**Gmppb GDP-mannose pyrophosphorylase B in Rattus norvegicus [D4A746]**

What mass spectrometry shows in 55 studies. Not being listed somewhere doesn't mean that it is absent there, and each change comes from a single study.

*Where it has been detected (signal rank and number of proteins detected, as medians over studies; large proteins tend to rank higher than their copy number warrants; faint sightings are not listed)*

- NR8383 cells; rank 1100 of 6000 (1 study)
- submandibular gland; rank 1100 of 4700 (1 study)
- lung; rank 1600 of 7600 (2 studies, 1400 to 1800)
- kidney; rank 1500 of 6500 (2 studies, 1200 to 1800)
- left atrium; rank 1500 of 5600 (1 study)
- colon; rank 850 of 1800 (1 study)
- neurointermediate lobe of pituitary; rank 1700 of 7400 (2 studies, 1700 to 1800)
- right atrium; rank 1500 of 5700 (1 study)
- primary hepatocytes; rank 970 of 2200 (1 study)
- cerebellar white matter; rank 1500 of 4900 (1 study)
- cerebellum molecular layer; rank 1600 of 5100 (1 study)
- bone marrow mesenchymal stromal cells; rank 1900 of 7300 (1 study)
- liver; rank 1400 of 3500 (7 studies, 1100 to 1600)
- cardiac fibroblasts; rank 1300 of 2800 (1 study)
- primitive heart tube; rank 2100 of 7100 (1 study)
- RCS cells; rank 1400 of 3400 (1 study)
- skeletal muscle; rank 1500 of 3400 (1 study)
- right ventricle; rank 1900 of 5300 (1 study)
- cardiomyocytes; rank 1700 of 4000 (3 studies, 1400 to 2500)
- left ventricle; rank 1900 of 5400 (1 study)
- urine; rank 1200 of 1900 (1 study)
- testis; rank 2000 of 5600 (1 study)
- INS-1 cells; rank 1900 of 5000 (1 study)
- astrocytes; rank 1700 of 3700 (1 study)
- nucleus accumbens; rank 2200 of 5900 (2 studies, 1500 to 2800)
- medial amygdala; rank 1900 of 4500 (1 study)
- hippocampus; rank 2000 of 4800 (7 studies, 1200 to 3300)
- heart; rank 2000 of 4600 (3 studies, 1900 to 3300)
- cardiomyocyte-neuron co-culture; rank 1500 of 2500 (1 study)
- heart primordium; rank 2500 of 7200 (1 study)
- brain; rank 2300 of 5700 (2 studies, 2000 to 2600)
- cochlea; rank 1400 of 2000 (1 study)
- spermatids; rank 2000 of 4200 (1 study)
- spinal cord; rank 2600 of 6700 (2 studies, 2200 to 3100)
- spermatocytes; rank 2100 of 4300 (1 study)
- Sertoli cells; rank 2200 of 4400 (1 study)
- INS-1E cells; rank 1600 of 2500 (1 study)
- thymus; rank 2100 of 3800 (1 study)
- neocortex; rank 1900 of 3300 (1 study)
- PC12 cells; rank 2100 of 3600 (1 study)
- cultured neuronal cells; rank 2900 of 6300 (1 study)
- cortical neurons; rank 2600 of 4700 (1 study)
- R28 cells; rank 2500 of 4200 (1 study)
- frontal cortex; rank 3000 of 5800 (2 studies, 2800 to 3200)
- medial prefrontal cortex; rank 3000 of 4500 (1 study)
- atrial cardiomyocytes; rank 3000 of 4400 (1 study)

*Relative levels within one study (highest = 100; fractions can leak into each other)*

- kidney 100, lung 74, skeletal muscle 66, testis 47

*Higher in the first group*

- angiotumoroids of primary rat breast tumor cells co-cultured with adipose-derived microvascular fragments in low-attachment culture vs spheroids of rat adipose-derived microvascular fragments grown in low-attachment culture | angiotumoroid (tumor cells plus microvascular fragments) vs microvascular fragment spheroid | 1.6× (n=4)
- liver of adult female Wistar rats | pregnancy (day 18 of gestation) vs non-pregnant | 1.6× (n=7)

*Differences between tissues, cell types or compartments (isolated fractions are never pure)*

- Rattus norvegicus | cardiac fibroblasts vs cardiomyocytes | 1.6× higher (n=3)
- femoral bone tissue of rats | defect callus with scaffold vs contralateral bone, non-diabetic rats, 21 days | 1.6× higher (n=4)
- Rattus norvegicus | kidney vs liver | 1.7× lower (n=3)
- heart tissue of rats | left atrium vs left ventricle | 1.6× higher (n=3)
- Rattus norvegicus | testis vs kidney | 2.1× lower (n=4)